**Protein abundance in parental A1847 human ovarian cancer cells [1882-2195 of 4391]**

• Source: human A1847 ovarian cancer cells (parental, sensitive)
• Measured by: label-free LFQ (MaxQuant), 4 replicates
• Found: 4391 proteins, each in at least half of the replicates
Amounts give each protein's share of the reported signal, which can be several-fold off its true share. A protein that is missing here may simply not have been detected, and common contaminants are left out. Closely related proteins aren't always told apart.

symbol	protein	share (ppm)	detected in
HEXIM1	Protein HEXIM1	46	4/4
ATP6V1G1/ATP6V1G2	V-type proton ATPase subunit G 1	46	4/4
NELFE	Negative elongation factor E	46	4/4
HGH1	Protein HGH1 homolog	46	4/4
AARSD1	Alanyl-tRNA editing protein Aarsd1	45	4/4
FAF1	FAS-associated factor 1	45	4/4
TRIP6	Thyroid receptor-interacting protein 6	45	4/4
NDUFA11	NADH dehydrogenase [ubiquinone] 1 alpha subcomplex subunit 11	45	4/4
RTN1	Reticulon-1	45	4/4
TBL2	Transducin beta-like protein 2	45	4/4
SMTN	Smoothelin	45	4/4
SF3B4	Splicing factor 3B subunit 4	45	4/4
NDUFB10	NADH dehydrogenase [ubiquinone] 1 beta subcomplex subunit 10	45	4/4
UFD1	Ubiquitin recognition factor in ER-associated degradation protein 1	45	4/4
NUP43	Nucleoporin Nup43	45	4/4
EIF2B4	Translation initiation factor eIF2B subunit delta	45	4/4
PPP2R5E	Serine/threonine-protein phosphatase 2A 56 kDa regulatory subunit epsilon isoform	45	4/4
YLPM1	YLP motif-containing protein 1	45	4/4
LUZP1	Leucine zipper protein 1	45	4/4
POLR1A	DNA-directed RNA polymerase I subunit RPA1	45	4/4
TMEM65	Transmembrane protein 65	45	4/4
PGRMC2	Membrane-associated progesterone receptor component 2	45	4/4
CPSF1	Cleavage and polyadenylation specificity factor subunit 1	45	4/4
PFKL	ATP-dependent 6-phosphofructokinase, liver type	44	4/4
ROMO1	Reactive oxygen species modulator 1	44	4/4
MCCC2	Methylcrotonoyl-CoA carboxylase beta chain, mitochondrial	44	4/4
DAD1	Dolichyl-diphosphooligosaccharide--protein glycosyltransferase subunit DAD1	44	4/4
ATP6V1B2	V-type proton ATPase subunit B, brain isoform	44	4/4
LUC7L	Putative RNA-binding protein Luc7-like 1	44	4/4
TFAM	Transcription factor A, mitochondrial	44	4/4
SNAP29	Synaptosomal-associated protein 29	44	4/4
FKBP8	Peptidyl-prolyl cis-trans isomerase FKBP8	44	4/4
AK3	GTP:AMP phosphotransferase AK3, mitochondrial	44	4/4
POLR1C	DNA-directed RNA polymerases I and III subunit RPAC1	44	4/4
VPS13A	Intermembrane lipid transfer protein VPS13A	44	4/4
LAS1L	Ribosomal biogenesis protein LAS1L	44	4/4
BICD2	Protein bicaudal D homolog 2	44	4/4
IQGAP3	Ras GTPase-activating-like protein IQGAP3	44	4/4
ECHDC1	Ethylmalonyl-CoA decarboxylase	44	4/4
EFHD2	EF-hand domain-containing protein D2	44	4/4
NAA25	N-alpha-acetyltransferase 25, NatB auxiliary subunit	44	4/4
NELFA	Negative elongation factor A	44	4/4
MCU	Calcium uniporter protein, mitochondrial	44	4/4
SEPHS1	Selenide, water dikinase 1	44	4/4
ARFIP1	Arfaptin-1	44	4/4
FXR2	RNA-binding protein FXR2	44	4/4
POLD1	DNA polymerase delta catalytic subunit	44	4/4
CFAP20	Cilia- and flagella-associated protein 20	44	4/4
NDRG1	Protein NDRG1	44	4/4
PELP1	Proline-, glutamic acid- and leucine-rich protein 1	44	4/4
OVCA2	Esterase OVCA2	44	4/4
RAB23	Ras-related protein Rab-23	44	4/4
MYCBP	c-Myc-binding protein	44	4/4
CPOX	Oxygen-dependent coproporphyrinogen-III oxidase, mitochondrial	44	4/4
CKAP2	Cytoskeleton-associated protein 2	44	4/4
RAB1A	Ras-related protein Rab-1A	43	4/4
GLB1	Beta-galactosidase	43	4/4
COPS7A	COP9 signalosome complex subunit 7a	43	4/4
ATG3	Ubiquitin-like-conjugating enzyme ATG3	43	4/4
NUP160	Nuclear pore complex protein Nup160	43	4/4
KIF15	Kinesin-like protein KIF15	43	4/4
CUL4A	Cullin-4A	43	4/4
GOLGA4	Golgin subfamily A member 4	43	4/4
STAT3	Signal transducer and activator of transcription 3	43	4/4
PYCR2	Pyrroline-5-carboxylate reductase 2	43	4/4
KLC2	Kinesin light chain 2	43	4/4
MRPS27	Small ribosomal subunit protein mS27	43	4/4
PSME3IP1	PSME3-interacting protein	43	4/4
DDX50	ATP-dependent RNA helicase DDX50	43	4/4
TBC1D2	TBC1 domain family member 2A	43	4/4
PREB	Guanine nucleotide-exchange factor SEC12	43	4/4
RDH11	Retinol dehydrogenase 11	43	4/4
RBMS2	RNA-binding motif, single-stranded-interacting protein 2	43	4/4
TMX2	Thioredoxin-related transmembrane protein 2	43	4/4
TXNDC9	Thioredoxin domain-containing protein 9	43	4/4
NECTIN2	Nectin-2	43	4/4
NHERF2	Na(+)/H(+) exchange regulatory cofactor NHE-RF2	43	4/4
FKBP5	Peptidyl-prolyl cis-trans isomerase FKBP5	43	4/4
PEX14	Peroxisomal membrane protein PEX14	43	4/4
EPN1	Epsin-1	43	4/4
PRPSAP2	Phosphoribosyl pyrophosphate synthase-associated protein 2	43	4/4
GNL3L	Guanine nucleotide-binding protein-like 3-like protein	42	4/4
NHLRC2	NHL repeat-containing protein 2	42	4/4
GTF2B	Transcription initiation factor IIB	42	4/4
ITGAV	Integrin alpha-V	42	4/4
IGF2R	Cation-independent mannose-6-phosphate receptor	42	4/4
PPP4C	Serine/threonine-protein phosphatase 4 catalytic subunit	42	4/4
ARL6IP5	PRA1 family protein 3	42	4/4
DDX54	ATP-dependent RNA helicase DDX54	42	4/4
GNB2	Guanine nucleotide-binding protein G(I)/G(S)/G(T) subunit beta-2	42	4/4
YME1L1	ATP-dependent zinc metalloprotease YME1L1	42	4/4
MRPS31	Small ribosomal subunit protein mS31	42	4/4
MISP	Mitotic interactor and substrate of PLK1	42	4/4
ALDH2	Aldehyde dehydrogenase, mitochondrial	42	4/4
BAX	Apoptosis regulator BAX	42	4/4
TMEM14C	Transmembrane protein 14C	42	4/4
FBXL18	F-box/LRR-repeat protein 18	42	4/4
RAB5A	Ras-related protein Rab-5A	42	4/4
ATAD3B	ATPase family AAA domain-containing protein 3B	42	4/4
TPRKB	EKC/KEOPS complex subunit TPRKB	42	4/4
BRAT1	Integrator complex assembly factor BRAT1	42	4/4
QRICH1	Transcriptional regulator QRICH1	42	4/4
GPHN	Gephyrin	42	4/4
RPAP3	RNA polymerase II-associated protein 3	41	4/4
NDUFAF4	NADH dehydrogenase [ubiquinone] 1 alpha subcomplex assembly factor 4	41	4/4
PTBP2	Polypyrimidine tract-binding protein 2	41	4/4
ADNP	Activity-dependent neuroprotector homeobox protein	41	4/4
BLVRA	Biliverdin reductase A	41	4/4
RAP1B/RAP1BL	Ras-related protein Rap-1b	41	4/4
DPY30	Protein dpy-30 homolog	41	4/4
SCYL2	SCY1-like protein 2	41	4/4
SEC23B	Protein transport protein Sec23B	41	4/4
DDRGK1	DDRGK domain-containing protein 1	41	4/4
TELO2	Telomere length regulation protein TEL2 homolog	41	4/4
ANAPC7	Anaphase-promoting complex subunit 7	41	4/4
BID	BH3-interacting domain death agonist	41	4/4
DNAJA3	DnaJ homolog subfamily A member 3, mitochondrial	41	4/4
PDE6D	Retinal rod rhodopsin-sensitive cGMP 3',5'-cyclic phosphodiesterase subunit delta	41	4/4
RNPEP	Aminopeptidase B	41	4/4
CPPED1	Serine/threonine-protein phosphatase CPPED1	41	4/4
MSLN	Mesothelin	41	4/4
FNTA	Protein farnesyltransferase/geranylgeranyltransferase type-1 subunit alpha	41	4/4
PKN1	Serine/threonine-protein kinase N1	41	4/4
CASP4	Caspase-4	41	4/4
ADAM9	Disintegrin and metalloproteinase domain-containing protein 9	41	4/4
NUP54	Nucleoporin p54	41	4/4
GSK3B	Glycogen synthase kinase-3 beta	41	4/4
PPA2	Inorganic pyrophosphatase 2, mitochondrial	41	4/4
GATD3	Glutamine amidotransferase-like class 1 domain-containing protein 3, mitochondrial	40	4/4
RNASEH2A	Ribonuclease H2 subunit A	40	4/4
LMCD1	LIM and cysteine-rich domains protein 1	40	4/4
SDAD1	Protein SDA1 homolog	40	4/4
ADISSP	Adipose-secreted signaling protein	40	4/4
VAC14	Protein VAC14 homolog	40	4/4
NUP88	Nuclear pore complex protein Nup88	40	4/4
WASHC5	WASH complex subunit 5	40	4/4
PTCD3	Small ribosomal subunit protein mS39	40	4/4
NECAP2	Adaptin ear-binding coat-associated protein 2	40	4/4
RAB11FIP1	Rab11 family-interacting protein 1	40	4/4
CHERP	Calcium homeostasis endoplasmic reticulum protein	40	4/4
ATP5MF	ATP synthase F(0) complex subunit f, mitochondrial	40	4/4
SLC7A5	Large neutral amino acids transporter small subunit 1	40	4/4
USP19	Ubiquitin carboxyl-terminal hydrolase 19	40	4/4
COA3	Cytochrome c oxidase assembly factor 3 homolog, mitochondrial	40	4/4
UTP4	U3 small nucleolar RNA-associated protein 4 homolog	40	4/4
RMDN3	Regulator of microtubule dynamics protein 3	40	4/4
EED	Polycomb protein EED	40	4/4
CPNE1	Copine-1	40	4/4
DRG2	Developmentally-regulated GTP-binding protein 2	40	4/4
MRPS9	Small ribosomal subunit protein uS9m	40	4/4
EXOSC3	Exosome complex component RRP40	40	4/4
EIF2B3	Translation initiation factor eIF2B subunit gamma	40	4/4
NFKB1	Nuclear factor NF-kappa-B p105 subunit	40	4/4
MAPRE2	Microtubule-associated protein RP/EB family member 2	40	4/4
FAM162A	Protein FAM162A	40	4/4
TOMM70	Mitochondrial import receptor subunit TOM70	40	4/4
RAB32	Ras-related protein Rab-32	40	4/4
SPCS2	Signal peptidase complex subunit 2	40	4/4
TIMM23/TIMM23B	Mitochondrial import inner membrane translocase subunit Tim23	40	4/4
PITPNA	Phosphatidylinositol transfer protein alpha isoform	39	4/4
CRKL	Crk-like protein	39	4/4
RPP30	Ribonuclease P protein subunit p30	39	4/4
RNF20	E3 ubiquitin-protein ligase BRE1A	39	4/4
REEP5	Receptor expression-enhancing protein 5	39	4/4
CPSF3	Cleavage and polyadenylation specificity factor subunit 3	39	4/4
CYB5R1	NADH-cytochrome b5 reductase 1	39	4/4
TRNT1	CCA tRNA nucleotidyltransferase 1, mitochondrial	39	4/4
WBP11	WW domain-binding protein 11	39	4/4
HEATR3	HEAT repeat-containing protein 3	39	4/4
RBMS1	RNA-binding motif, single-stranded-interacting protein 1	39	4/4
TOR1AIP2	Torsin-1A-interacting protein 2	39	4/4
SLC35A4	SLC35A4 upstream open reading frame protein	39	4/4
ATP6V0A1	V-type proton ATPase 116 kDa subunit a 1	39	4/4
COMMD9	COMM domain-containing protein 9	39	4/4
KYAT3	Kynurenine--oxoglutarate transaminase 3	39	4/4
EXOC7	Exocyst complex component 7	39	4/4
NEFH	Neurofilament heavy polypeptide	39	4/4
MNAT1	CDK-activating kinase assembly factor MAT1	39	4/4
TSG101	Tumor susceptibility gene 101 protein	39	4/4
NLE1	Notchless protein homolog 1	39	4/4
PPID	Peptidyl-prolyl cis-trans isomerase D	39	4/4
TOP2B	DNA topoisomerase 2-beta	39	4/4
SPR	Sepiapterin reductase	39	4/4
TECR	Very-long-chain enoyl-CoA reductase	39	4/4
RHOG	Rho-related GTP-binding protein RhoG	38	4/4
UBE3C	Ubiquitin-protein ligase E3C	38	4/4
MTX2	Metaxin-2	38	4/4
CDK5	Cyclin-dependent kinase 5	38	4/4
SMPD4	Sphingomyelin phosphodiesterase 4	38	4/4
HADH	Hydroxyacyl-coenzyme A dehydrogenase, mitochondrial	38	4/4
IKBKG	NF-kappa-B essential modulator	38	4/4
BRD2	Bromodomain-containing protein 2	38	4/4
AK4	Adenylate kinase 4, mitochondrial	38	4/4
UBL4A	Ubiquitin-like protein 4A	38	4/4
PSMG2	Proteasome assembly chaperone 2	38	3/4
DCUN1D5	DCN1-like protein 5	38	4/4
HIBADH	3-hydroxyisobutyrate dehydrogenase, mitochondrial	38	4/4
THUMPD1	THUMP domain-containing protein 1	38	4/4
OGFOD1	Prolyl 3-hydroxylase OGFOD1	38	4/4
MEAK7	MTOR-associated protein MEAK7	38	4/4
ARL1	ADP-ribosylation factor-like protein 1	38	4/4
PUS1	Pseudouridylate synthase 1 homolog	38	4/4
GTF3C4	General transcription factor 3C polypeptide 4	38	4/4
BAZ1A	Bromodomain adjacent to zinc finger domain protein 1A	38	4/4
NOP14	Nucleolar protein 14	38	4/4
TGFBI	Transforming growth factor-beta-induced protein ig-h3	38	4/4
NCOA5	Nuclear receptor coactivator 5	38	4/4
IRF2BP2	Interferon regulatory factor 2-binding protein 2	38	4/4
FAM83H	Protein FAM83H	38	4/4
ARMT1	Damage-control phosphatase ARMT1	38	4/4
RCN3	Reticulocalbin-3	38	4/4
PSMG3	Proteasome assembly chaperone 3	38	4/4
METAP1	Methionine aminopeptidase 1	38	4/4
SETD3	Actin-histidine N-methyltransferase	38	4/4
PI4K2A	Phosphatidylinositol 4-kinase type 2-alpha	37	4/4
GNS	N-acetylglucosamine-6-sulfatase	37	4/4
OPTN	Optineurin	37	4/4
JUN	Transcription factor Jun	37	4/4
PDLIM4	PDZ and LIM domain protein 4	37	4/4
ZNF207	BUB3-interacting and GLEBS motif-containing protein ZNF207	37	4/4
DHRS1	Dehydrogenase/reductase SDR family member 1	37	4/4
ILKAP	Integrin-linked kinase-associated serine/threonine phosphatase 2C	37	4/4
UBE2T	Ubiquitin-conjugating enzyme E2 T	37	4/4
ISYNA1	Inositol-3-phosphate synthase 1	37	4/4
H3C15	Histone H3.2	37	4/4
EMC2	ER membrane protein complex subunit 2	37	4/4
AASDHPPT	L-aminoadipate-semialdehyde dehydrogenase-phosphopantetheinyl transferase	37	4/4
LSM8	U6 snRNA-associated Sm-like protein LSm8	37	4/4
PARD3	Partitioning defective 3 homolog	37	4/4
RNMT	mRNA cap guanine-N(7) methyltransferase	37	4/4
MRPL39	Large ribosomal subunit protein mL39	37	4/4
MLEC	Malectin	37	4/4
PRRC1	Protein PRRC1	37	4/4
SEC24B	Protein transport protein Sec24B	37	4/4
RAB13	Ras-related protein Rab-13	37	4/4
CSTF3	Cleavage stimulation factor subunit 3	37	4/4
NDUFAF2	NADH dehydrogenase [ubiquinone] 1 alpha subcomplex assembly factor 2	37	4/4
GLRX5	Glutaredoxin-related protein 5, mitochondrial	37	4/4
LYAR	Cell growth-regulating nucleolar protein	37	4/4
PTPN12	Tyrosine-protein phosphatase non-receptor type 12	37	4/4
MEMO1	Protein MEMO1	37	4/4
CWC27	Spliceosome-associated protein CWC27 homolog	37	4/4
NSA2	Ribosome biogenesis protein NSA2 homolog	36	4/4
MAD1L1	Mitotic spindle assembly checkpoint protein MAD1	36	4/4
PEX5	Peroxisomal targeting signal 1 receptor	36	4/4
QNG1	Queuosine 5'-phosphate N-glycosylase/hydrolase	36	4/4
GNL2	Nucleolar GTP-binding protein 2	36	4/4
HEATR6	HEAT repeat-containing protein 6	36	4/4
HSDL2	Hydroxysteroid dehydrogenase-like protein 2	36	4/4
TM9SF3	Transmembrane 9 superfamily member 3	36	4/4
DDX52	Probable ATP-dependent RNA helicase DDX52	36	4/4
CCDC86	Coiled-coil domain-containing protein 86	36	4/4
NTMT1	N-terminal Xaa-Pro-Lys N-methyltransferase 1	36	4/4
UNG	Uracil-DNA glycosylase	36	4/4
NAGK	N-acetyl-D-glucosamine kinase	36	4/4
DHFR	Dihydrofolate reductase	36	4/4
PPIH	Peptidyl-prolyl cis-trans isomerase H	36	4/4
FIS1	Mitochondrial fission 1 protein	36	4/4
PMVK	Phosphomevalonate kinase	36	4/4
TRA2A	Transformer-2 protein homolog alpha	36	4/4
GOSR2	Golgi SNAP receptor complex member 2	36	4/4
PPP2R5D	Serine/threonine-protein phosphatase 2A 56 kDa regulatory subunit delta isoform	36	4/4
PNPO	Pyridoxine-5'-phosphate oxidase	36	4/4
PCNP	PEST proteolytic signal-containing nuclear protein	36	4/4
LIG1	DNA ligase 1	36	4/4
TBC1D15	TBC1 domain family member 15	36	4/4
MAPK1	Mitogen-activated protein kinase 1	36	4/4
SCO1	Protein SCO1 homolog, mitochondrial	36	4/4
RAVER1	Ribonucleoprotein PTB-binding 1	36	4/4
PSME4	Proteasome activator complex subunit 4	36	4/4
COPS7B	COP9 signalosome complex subunit 7b	35	4/4
RPRD1A	Regulation of nuclear pre-mRNA domain-containing protein 1A	35	4/4
MFAP1	Microfibrillar-associated protein 1	35	4/4
NAPRT	Nicotinate phosphoribosyltransferase	35	4/4
SYNE2	Nesprin-2	35	4/4
TIPRL	TIP41-like protein	35	4/4
LSS	Lanosterol synthase	35	4/4
ARFGAP2	ADP-ribosylation factor GTPase-activating protein 2	35	4/4
PPP3CA	Protein phosphatase 3 catalytic subunit alpha	35	4/4
FKBP11	Peptidyl-prolyl cis-trans isomerase FKBP11	35	4/4
STK38	Serine/threonine-protein kinase 38	35	4/4
HSF1	Heat shock factor protein 1	35	4/4
ENSA	Alpha-endosulfine	35	4/4
NSUN5	28S rRNA (cytosine-C(5))-methyltransferase	35	4/4
MGST1	Microsomal glutathione S-transferase 1	35	4/4
NDUFB11	NADH dehydrogenase [ubiquinone] 1 beta subcomplex subunit 11, mitochondrial	35	4/4
CAND2	Cullin-associated NEDD8-dissociated protein 2	35	4/4
THBS1	Thrombospondin-1	35	4/4
RRP1	Ribosomal RNA processing protein 1 homolog A	35	4/4
IARS2	Isoleucine--tRNA ligase, mitochondrial	35	4/4
NT5C2	Cytosolic purine 5'-nucleotidase	35	4/4
TTC27	Tetratricopeptide repeat protein 27	35	4/4
PDCD6	Programmed cell death protein 6	35	4/4
TMEM205	Transmembrane protein 205	35	4/4
RPRD2	Regulation of nuclear pre-mRNA domain-containing protein 2	35	4/4
RO60	RNA-binding protein RO60	35	4/4
SRPK1	SRSF protein kinase 1	35	4/4
SPC24	Kinetochore protein Spc24	35	4/4
ERCC6L	DNA excision repair protein ERCC-6-like	35	4/4
UBXN4	UBX domain-containing protein 4	35	4/4
RPIA	Ribose-5-phosphate isomerase	35	4/4
CAMK2G/CAMK2B	Calcium/calmodulin-dependent protein kinase type II subunit gamma	35	4/4
WDR3	WD repeat-containing protein 3	34	4/4
HIGD1A	HIG1 domain family member 1A, mitochondrial	34	4/4
TBC1D4	TBC1 domain family member 4	34	4/4
FADD	FAS-associated death domain protein	34	4/4
RFC3	Replication factor C subunit 3	34	4/4
TBRG4	FAST kinase domain-containing protein 4	34	4/4
SLC25A6	ADP/ATP translocase 3	34	4/4
ECD	Protein ecdysoneless homolog	34	4/4
DIAPH2	Protein diaphanous homolog 2	34	4/4
BCL10	B-cell lymphoma/leukemia 10	34	4/4
ME2	NAD-dependent malic enzyme, mitochondrial	34	4/4
MYEF2	Myelin expression factor 2	34	4/4